# Hivep1 Zinc finger protein 40 in Mus musculus

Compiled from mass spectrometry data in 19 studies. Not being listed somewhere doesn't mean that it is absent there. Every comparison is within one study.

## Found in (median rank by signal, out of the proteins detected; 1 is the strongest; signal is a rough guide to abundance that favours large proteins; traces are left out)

* Th17 cells: no. 1900 of 6000 (1 study)
* B cells: no. 3300 of 7500 (1 study)
* cortical GFP-negative cells: no. 2200 of 3200 (1 study)
* activated B cells: no. 4400 of 7800 (2 studies, 3800 to 5100)
* hepatoma cells: no. 5800 of 8600 (1 study)

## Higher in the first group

* activated vs naive — primary B cells from mouse lymph nodes — quantified only in Activated control (n=3)
* LPS and IL-4 (24 h) vs naive — CD19+ B cells sorted from lymph nodes of adult C57BL/6 mice — 2.8-fold (n=3)
* anti-CD40 + IL-4 (40 h) vs naive — B cells purified from lymph nodes of adult C57BL/6 mice — quantified only in CD40 + IL-4 (n=3)
* anti-IgM + anti-CD40 (40 h) vs naive — B cells purified from lymph nodes of adult C57BL/6 mice — quantified only in IgM + CD40 (n=3)
* anti-IgM + anti-CD40 + IL-4 (40 h) vs naive — B cells purified from lymph nodes of adult C57BL/6 mice — quantified only in IgM + CD40 + IL-4 (n=3)
* anti-IgM + IL-4 (40 h) vs naive — B cells purified from lymph nodes of adult C57BL/6 mice — quantified only in IgM + IL-4 (n=3)
* FOXK1 overexpression vs empty vector, both activated with CD3/CD28 for 48 h — primary CD4+ T cells from mice transduced with a Foxk1 vector vs primary CD4+ T cells from mice transduced with an empty vector — 1.5-fold (n=4)
* 48 h of epiblast-like cell induction vs untreated — mouse embryonic stem cells (E14TG2a) differentiated towards epiblast-like cells — 2-fold (n=4)
* 72 h of epiblast-like cell induction vs untreated — mouse embryonic stem cells (E14TG2a) differentiated towards epiblast-like cells — 2-fold (n=4)
* Lrrc58 siRNA B vs scramble siRNA — primary hepatocytes isolated from mouse liver, cultured — 1.7-fold (n=5)
* CpG vs mock — MutuDC dendritic cell line from mouse — quantified only in CpG (n=3)
* fluvastatin pre-treatment vs none, both LPS + IL-4 in normal medium — splenic B cells from adult C57BL/6J mice — 1.5-fold (n=4)

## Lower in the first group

* Compound 27 Elovl1 inhibitor (5 days) vs vehicle — cytoplasmic fraction of bone marrow cells from INR leukemic mice co-cultured with bone marrow endothelial cells — 1.5-fold (n=3)
* 6-AN/Cys@ZIF-8 (24 h) vs untreated — mouse Hepa1-6 hepatoma cells — 2.7-fold (n=4)
* 8F mini-oocytes (day 21) vs in vivo fully grown oocytes — oocyte-like cells (mini-oocytes) induced in culture from mouse embryonic stem cells vs fully grown oocytes collected from ovaries of mice — 2.1-fold (n=3)

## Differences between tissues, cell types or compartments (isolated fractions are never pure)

* GFP-positive interneurons vs GFP-negative cells, both sham — Mus musculus — 3-fold higher (n=6)

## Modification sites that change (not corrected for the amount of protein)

* S1030 phosphorylation (Q03172): insulin stimulation vs no insulin, both untreated — 3T3-L1 adipocytes differentiated in culture from fibroblasts — 2.4-fold higher (n=4)
* S1030 phosphorylation (Q03172): insulin (100 nM, 10 min) vs no insulin, in control cells — mouse 3T3-L1 adipocytes differentiated in culture — 1.8-fold higher (n=6)
* S1030 phosphorylation (Q03172): JAK2 V617F vs wild-type JAK2, both untreated — mouse Ba/F3 pro-B cells expressing JAK2 — 1.9-fold higher (n=4)
* S1030 phosphorylation (Q03172): EPO vs untreated, wild-type JAK2 — mouse Ba/F3 pro-B cells expressing JAK2 — 2.4-fold higher (n=4)
* S1030 phosphorylation (Q03172): ruxolitinib and EPO vs EPO alone, wild-type JAK2 — mouse Ba/F3 pro-B cells expressing JAK2 — quantified only in WT EPO (n=4)
* S1045 phosphorylation (Q03172): HBSS starvation (1 h) vs fed DMEM, in ULK1-re-expressing cells — ULK1/ULK2 double knockout mouse embryonic fibroblasts — 1.6-fold higher (n=5)
* S1683 phosphorylation (Q03172): ruxolitinib and EPO vs EPO alone, wild-type JAK2 — mouse Ba/F3 pro-B cells expressing JAK2 — quantified only in WT EPO (n=4)
* S1721 phosphorylation (Q03172): TNF vs untreated, both insulin-stimulated — mouse 3T3-L1 adipocytes differentiated in culture — 2.3-fold higher (n=4)
* S1721 phosphorylation (Q03172): TNF vs untreated, both unstimulated — mouse 3T3-L1 adipocytes differentiated in culture — 2.5-fold higher (n=4)
* S1721 phosphorylation (Q03172): 32 °C vs 37 °C, both in 350 mOsm/l medium — quiescent primary lung fibroblasts from mice, grown to confluence in culture — 1.6-fold higher (n=2)
* S2282 phosphorylation (Q03172): Ybx1 shRNA knockdown vs non-targeting shRNA — mouse Ba/F3 pro-B cells expressing JAK2 V617F — 1.5-fold higher (n=4)
* S493 and/or S496 phosphorylation (Q03172): Ybx1 shRNA knockdown vs non-targeting shRNA — mouse Ba/F3 pro-B cells expressing JAK2 V617F — quantified only in Ybx1 knockdown (n=4)
* S588 phosphorylation (Q03172): JAK2 V617F vs wild-type JAK2, both untreated — mouse Ba/F3 pro-B cells expressing JAK2 — 2.4-fold higher (n=4)
* S591 phosphorylation (Q03172): JAK2 V617F vs wild-type JAK2, both untreated — mouse Ba/F3 pro-B cells expressing JAK2 — 3-fold higher (n=4)
* S65 phosphorylation (Q03172): JAK2 V617F vs wild-type JAK2, both untreated — mouse Ba/F3 pro-B cells expressing JAK2 — quantified only in V617F untreated (n=4)
* S65 phosphorylation (Q03172): ruxolitinib and EPO vs EPO alone, wild-type JAK2 — mouse Ba/F3 pro-B cells expressing JAK2 — 2.4-fold lower (n=4)
* S799 phosphorylation (Q03172): Ybx1 shRNA knockdown vs non-targeting shRNA — mouse Ba/F3 pro-B cells expressing JAK2 V617F — 2.1-fold lower (n=4)
* S861 phosphorylation (Q03172): TNF vs untreated, both insulin-stimulated — mouse 3T3-L1 adipocytes differentiated in culture — 2.4-fold higher (n=4)
* S861 phosphorylation (Q03172): TNF vs untreated, both unstimulated — mouse 3T3-L1 adipocytes differentiated in culture — 2.3-fold higher (n=4)